## Endoplasmin (HSP90B1), Oryctolagus cuniculus [O18750]

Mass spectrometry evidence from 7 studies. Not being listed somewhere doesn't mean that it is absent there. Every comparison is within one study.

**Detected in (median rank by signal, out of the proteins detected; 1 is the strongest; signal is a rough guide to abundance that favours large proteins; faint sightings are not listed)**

• adipose-derived mesenchymal stem cells [rank 21 of 1800 (1 study)]
• heart left ventricle [rank 97 of 4300 (1 study)]
• liver [rank 45 of 800 (3 studies, 40 to 250)]
• liver (Oryctolagus cuniculus with Rabbit haemorrhagic disease virus) [rank 320 of 1200 (1 study)]

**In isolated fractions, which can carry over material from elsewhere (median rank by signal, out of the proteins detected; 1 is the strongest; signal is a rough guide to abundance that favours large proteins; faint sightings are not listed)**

• sperm, membranes [rank 54 of 680 (1 study)]
• brain, extracellular vesicles [rank 460 of 1600 (1 study)]